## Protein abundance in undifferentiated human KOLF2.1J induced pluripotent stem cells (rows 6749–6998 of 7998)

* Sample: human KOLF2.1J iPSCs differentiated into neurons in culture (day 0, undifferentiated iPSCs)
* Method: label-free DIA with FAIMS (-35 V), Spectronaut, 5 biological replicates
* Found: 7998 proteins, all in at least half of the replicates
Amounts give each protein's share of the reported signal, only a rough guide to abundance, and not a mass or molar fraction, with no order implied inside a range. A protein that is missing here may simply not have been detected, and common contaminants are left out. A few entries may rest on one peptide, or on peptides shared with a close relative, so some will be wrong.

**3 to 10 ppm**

| Gene name | Protein |
| --- | --- |
| ABHD6 | Monoacylglycerol lipase ABHD6 |
| ADAMTS4 | A disintegrin and metalloproteinase with thrombospondin motifs 4 |
| ADGRV1 | Adhesion G-protein coupled receptor V1 |
| AFAP1 | Actin filament-associated protein 1 |
| AK5 | Adenylate kinase isoenzyme 5 |
| ALG3 | Dol-P-Man:Man(5)GlcNAc(2)-PP-Dol alpha-1,3-mannosyltransferase |
| ALK | ALK tyrosine kinase receptor |
| AP1AR | AP-1 complex-associated regulatory protein |
| APOBEC3D/APOBEC3B | DNA dC->dU-editing enzyme APOBEC-3D |
| ARHGAP26 | Rho GTPase-activating protein 26 |
| ARHGAP32 | Rho GTPase-activating protein 32 |
| ARHGAP44 | Rho GTPase-activating protein 44 |
| ARL5A | ADP-ribosylation factor-like protein 5A |
| ARL6 | ADP-ribosylation factor-like protein 6 |
| ATP11B | Phospholipid-transporting ATPase IF |
| ATP1B2 | Sodium/potassium-transporting ATPase subunit beta-2 |
| ATP8A2 | Phospholipid-transporting ATPase IB |
| B3GALT6 | Beta-1,3-galactosyltransferase 6 |
| B3GNTL1 | Queuosine-tRNA galactosyltransferase |
| BAZ2B | Bromodomain adjacent to zinc finger domain protein 2B |
| BECN1 | Beclin-1 |
| BLOC1S4 | Biogenesis of lysosome-related organelles complex 1 subunit 4 |
| BMPER | BMP-binding endothelial regulator protein |
| BOD1 | Biorientation of chromosomes in cell division protein 1 |
| BPNT1 | 3'(2'),5'-bisphosphate nucleotidase 1 |
| BRAF | Serine/threonine-protein kinase B-raf |
| C15orf39 | Uncharacterized protein C15orf39 |
| C2orf49 | Ashwin |
| CBFA2T2 | Protein CBFA2T2 |
| CBX8 | Chromobox protein homolog 8 |
| CBY1 | Protein chibby homolog 1 |
| CCND1 | G1/S-specific cyclin-D1 |
| CD44 | CD44 antigen |
| CDC14A | Dual specificity protein phosphatase CDC14A |
| CDC45 | Cell division control protein 45 homolog |
| CDPF1 | Cysteine-rich DPF motif domain-containing protein 1 |
| CDR2 | Cerebellar degeneration-related protein 2 |
| CELSR1 | Cadherin EGF LAG seven-pass G-type receptor 1 |
| CELSR3 | Cadherin EGF LAG seven-pass G-type receptor 3 |
| CEP72 | Centrosomal protein of 72 kDa |
| CGRRF1 | Cell growth regulator with RING finger domain protein 1 |
| CHMP4C | Charged multivesicular body protein 4c |
| CHST8 | Carbohydrate sulfotransferase 8 |
| CLK1 | Dual specificity protein kinase CLK1 |
| CLSTN3 | Calsyntenin-3 |
| CNN1 | Calponin-1 |
| CNST | Consortin |
| COA6 | Cytochrome c oxidase assembly factor 6 homolog |
| COL14A1 | Collagen alpha-1(XIV) chain |
| COX15 | Heme A synthase COX15 |
| CPAP | Centrosomal P4.1-associated protein |
| CPE | Carboxypeptidase E |
| CPXM1 | Probable carboxypeptidase X1 |
| CRADD | Death domain-containing protein CRADD |
| CRYGD | Gamma-crystallin D |
| CSTPP1 | Centriolar satellite-associated tubulin polyglutamylase complex regulator 1 |
| CYB5A | Cytochrome b5 |
| D2HGDH | D-2-hydroxyglutarate dehydrogenase, mitochondrial |
| DDX25 | ATP-dependent RNA helicase DDX25 |
| DDX60 | Probable ATP-dependent RNA helicase DDX60 |
| DENND2A | DENN domain-containing protein 2A |
| DEPDC1 | DEP domain-containing protein 1A |
| DGKA | Diacylglycerol kinase alpha |
| DHRS11 | Dehydrogenase/reductase SDR family member 11 |
| DHX32 | Putative pre-mRNA-splicing factor ATP-dependent RNA helicase DHX32 |
| DKK3 | Dickkopf-related protein 3 |
| DNAH1 | Dynein axonemal heavy chain 1 |
| DNAJC5 | DnaJ homolog subfamily C member 5 |
| DOP1B | Protein DOP1B |
| DPYSL4 | Dihydropyrimidinase-related protein 4 |
| DYNC2I2 | Cytoplasmic dynein 2 intermediate chain 2 |
| E2F3 | Transcription factor E2F3 |
| E2F4 | Transcription factor E2F4 |
| EDNRB | Endothelin receptor type B |
| EEF2KMT | Protein-lysine N-methyltransferase EEF2KMT |
| EMX1 | Homeobox protein EMX1 |
| EPHA7 | Ephrin type-A receptor 7 |
| EPS8L2 | Epidermal growth factor receptor kinase substrate 8-like protein 2 |
| ESRRA | Steroid hormone receptor ERR1 |
| EXO1 | Exonuclease 1 |
| FAAH | Fatty-acid amide hydrolase 1 |
| FAM161A | Protein FAM161A |
| FANCE | Fanconi anemia group E protein |
| FBH1 | F-box DNA helicase 1 |
| FBRSL1 | Fibrosin-1-like protein |
| FBXL15 | F-box/LRR-repeat protein 15 |
| FBXL6 | F-box/LRR-repeat protein 6 |
| FBXO17 | F-box only protein 17 |
| FGD6 | FYVE, RhoGEF and PH domain-containing protein 6 |
| FKBP14 | Peptidyl-prolyl cis-trans isomerase FKBP14 |
| FOXP4 | Forkhead box protein P4 |
| FPGT | Fucose-1-phosphate guanylyltransferase |
| FZD5 | Frizzled-5 |
| GALNT10 | Polypeptide N-acetylgalactosaminyltransferase 10 |
| GALNT16 | Polypeptide N-acetylgalactosaminyltransferase 16 |
| GEMIN2 | Gem-associated protein 2 |
| GPA33 | Cell surface A33 antigen |
| GPX7 | Glutathione peroxidase 7 |
| GRB14 | Growth factor receptor-bound protein 14 |
| GRID2 | Glutamate receptor ionotropic, delta-2 |
| GRIP1 | Glutamate receptor-interacting protein 1 |
| GUCY1B1 | Guanylate cyclase soluble subunit beta-1 |
| GXYLT1 | Glucoside xylosyltransferase 1 |
| HAUS2 | HAUS augmin-like complex subunit 2 |
| HECTD2 | Probable E3 ubiquitin-protein ligase HECTD2 |
| HECTD4 | HECT domain E3 ubiquitin protein ligase 4 |
| HERPUD1 | Homocysteine-responsive endoplasmic reticulum-resident ubiquitin-like domain member 1 protein |
| HEXIM2 | Protein HEXIM2 |
| IFRD1 | Interferon-related developmental regulator 1 |
| IKBKE | Inhibitor of nuclear factor kappa-B kinase subunit epsilon |
| IMPA2 | Inositol monophosphatase 2 |
| INPP5D | Phosphatidylinositol 3,4,5-trisphosphate 5-phosphatase 1 |
| IP6K1 | Inositol hexakisphosphate kinase 1 |
| KAT6B | Histone acetyltransferase KAT6B |
| KCNK5 | Potassium channel subfamily K member 5 |
| KDM5D | Lysine-specific demethylase 5D |
| KIF3C | Kinesin-like protein |
| KIF7 | Kinesin-like protein KIF7 |
| KLHDC7A | Kelch domain-containing protein 7A |
| LAMP2 | Lysosome-associated membrane glycoprotein 2 |
| LDAF1 | Lipid droplet assembly factor 1 |
| LIN54 | Protein lin-54 homolog |
| LIPT1 | Lipoyl amidotransferase LIPT1, mitochondrial |
| LIPT2 | Octanoyl-[acyl-carrier-protein]:protein N-octanoyltransferase LIPT2, mitochondrial |
| LRP10 | Low-density lipoprotein receptor-related protein 10 |
| LRP6 | Low-density lipoprotein receptor-related protein 6 |
| MAGI2 | Membrane-associated guanylate kinase, WW and PDZ domain-containing protein 2 |
| MAN1A2 | Mannosyl-oligosaccharide 1,2-alpha-mannosidase IB |
| MAPK12 | Mitogen-activated protein kinase 12 |
| MARCHF6 | E3 ubiquitin-protein ligase MARCHF6 |
| MATN2 | Matrilin-2 |
| MFSD14B | Hippocampus abundant transcript-like protein 1 |
| MIDN | Midnolin |
| MOB2 | MOB kinase activator 2 |
| MORC3 | MORC family CW-type zinc finger protein 3 |
| MRPS17 | Small ribosomal subunit protein uS17m |
| MSL3 | MSL complex subunit 3 |
| MT1HL1/MT1H | Metallothionein 1H-like protein 1 |
| MTFR2 | Mitochondrial fission regulator 2 |
| NDN | Necdin |
| NFASC | Neurofascin |
| NKAIN1 | Sodium/potassium-transporting ATPase subunit beta-1-interacting protein 1 |
| NKIRAS2 | NF-kappa-B inhibitor-interacting Ras-like protein 2 |
| NLGN2 | Neuroligin-2 |
| NMNAT1 | Nicotinamide/nicotinic acid mononucleotide adenylyltransferase 1 |
| NRP2 | Neuropilin-2 |
| NUCB2 | Nucleobindin-2 |
| NUDT12 | NAD-capped RNA hydrolase NUDT12 |
| ODC1 | Ornithine decarboxylase |
| ODF2 | Outer dense fiber protein 2 |
| OLFML2B | Olfactomedin-like protein 2B |
| OPTN | Optineurin |
| PAAT | ATPase PAAT |
| PACC1 | Proton-activated chloride channel |
| PACS2 | Phosphofurin acidic cluster sorting protein 2 |
| PAFAH1B3 | Platelet-activating factor acetylhydrolase IB subunit alpha1 |
| PAOX | Peroxisomal N(1)-acetyl-spermine/spermidine oxidase |
| PCBD2 | Pterin-4-alpha-carbinolamine dehydratase 2 |
| PCBP3 | Poly(rC)-binding protein 3 |
| PCGF6 | Polycomb group RING finger protein 6 |
| PHAF1 | Phagosome assembly factor 1 |
| PHF12 | PHD finger protein 12 |
| PHYHIP | Phytanoyl-CoA hydroxylase-interacting protein |
| PLOD2 | Procollagen-lysine,2-oxoglutarate 5-dioxygenase 2 |
| PNPLA2 | Patatin-like phospholipase domain-containing protein 2 |
| POMGNT2 | Protein O-linked-mannose beta-1,4-N-acetylglucosaminyltransferase 2 |
| PPP1R14A | Protein phosphatase 1 regulatory subunit 14A |
| PPRC1 | Peroxisome proliferator-activated receptor gamma coactivator-related protein 1 |
| PRMT6 | Protein arginine N-methyltransferase 6 |
| PTPN21 | Tyrosine-protein phosphatase non-receptor type 21 |
| R3HCC1L | Coiled-coil domain-containing protein R3HCC1L |
| RAB11FIP4 | Rab11 family-interacting protein 4 |
| RAB22A | Ras-related protein Rab-22A |
| RAB33A | Ras-related protein Rab-33A |
| RABEP2 | Rab GTPase-binding effector protein 2 |
| RAP1GAP2 | Rap1 GTPase-activating protein 2 |
| RARRES2 | Retinoic acid receptor responder protein 2 |
| RBBP8 | DNA endonuclease RBBP8 |
| RICTOR | Rapamycin-insensitive companion of mTOR |
| RIPOR2 | Rho family-interacting cell polarization regulator 2 |
| RPL24 | Large ribosomal subunit protein eL24 |
| RTL8C | Retrotransposon Gag-like protein 8C |
| SARAF | Store-operated calcium entry-associated regulatory factor |
| SCPEP1 | Retinoid-inducible serine carboxypeptidase |
| SEMA6D | Semaphorin-6D |
| SEPTIN3 | Neuronal-specific septin-3 |
| SETD1B | Histone-lysine N-methyltransferase SETD1B |
| SGPP1 | Sphingosine-1-phosphate phosphatase 1 |
| SH3PXD2A | SH3 and PX domain-containing protein 2A |
| SHANK2 |  |
| SHKBP1 | SH3KBP1-binding protein 1 |
| SIRT7 | NAD-dependent protein deacetylase sirtuin-7 |
| SLBP | Histone RNA hairpin-binding protein |
| SLC2A8 | Solute carrier family 2, facilitated glucose transporter member 8 |
| SLC37A4 | Glucose-6-phosphate exchanger SLC37A4 |
| SLC39A6 | Zinc transporter ZIP6 |
| SLITRK5 | SLIT and NTRK-like protein 5 |
| SLU7 | Pre-mRNA-splicing factor SLU7 |
| SLX4IP | Protein SLX4IP |
| SPATA24 | Spermatogenesis-associated protein 24 |
| SPRY2 | Protein sprouty homolog 2 |
| SREBF1 | Sterol regulatory element-binding protein 1 |
| SSH1 | Protein phosphatase Slingshot homolog 1 |
| STARD4 | StAR-related lipid transfer protein 4 |
| STAT6 | Signal transducer and activator of transcription 6 |
| STK17B | Serine/threonine-protein kinase 17B |
| STK40 | Serine/threonine-protein kinase 40 |
| STX18 | Syntaxin-18 |
| SYDE1 | Rho GTPase-activating protein SYDE1 |
| TARBP1 | tRNA (guanosine(18)-2'-O)-methyltransferase TARBP1 |
| TCIRG1 | V-type proton ATPase 116 kDa subunit a 3 |
| TECPR1 | Tectonin beta-propeller repeat-containing protein 1 |
| THTPA | Thiamine-triphosphatase |
| TMEM184C | Transmembrane protein 184C |
| TMEM59L | Transmembrane protein 59-like |
| TNFAIP8 | Tumor necrosis factor alpha-induced protein 8 |
| TNFRSF10A | Tumor necrosis factor receptor superfamily member 10A |
| TNS1 | Tensin-1 |
| TRAF5 | TNF receptor-associated factor 5 |
| TRAPPC10 | Trafficking protein particle complex subunit 10 |
| TRAPPC6B | Trafficking protein particle complex subunit 6B |
| TRMT10A | tRNA methyltransferase 10 homolog A |
| TTC13 | Tetratricopeptide repeat protein 13 |
| TUBGCP5 | Gamma-tubulin complex component 5 |
| UBTD2 | Ubiquitin domain-containing protein 2 |
| VCPKMT | Protein N-lysine methyltransferase METTL21D |
| VMA22 | Vacuolar ATPase assembly protein VMA22 |
| VPS13A | Intermembrane lipid transfer protein VPS13A |
| WDR19 | WD repeat-containing protein 19 |
| WDR37 | WD repeat-containing protein 37 |
| WWC3 | Protein WWC3 |
| XPR1 | Solute carrier family 53 member 1 |
| YIPF6 | Protein YIPF6 |
| ZBED5 | Zinc finger BED domain-containing protein 5 |
| ZBTB1 | Zinc finger and BTB domain-containing protein 1 |
| ZC3H10 | Zinc finger CCCH domain-containing protein 10 |
| ZCCHC14 | Zinc finger CCHC-type containing 14 |
| ZDHHC3 | Palmitoyltransferase ZDHHC3 |
| ZFP42 | Zinc finger protein 42 homolog |
| ZNF14 | Zinc finger protein 14 |
| ZNF148 | Zinc finger protein 148 |
| ZNF239 | Zinc finger protein 239 |
| ZNF280D | Zinc finger protein 280D |
| ZNF354C | Zinc finger protein 354C |
| ZNF397 | Zinc finger protein 397 |
| ZNF525 | Zinc finger protein 525 |
| ZNF552 | Zinc finger protein 552 |
| ZNF670 | Zinc finger protein 670 |
| ZSCAN2 | Zinc finger and SCAN domain-containing protein 2 |
| ZZZ3 | ZZ-type zinc finger-containing protein 3 |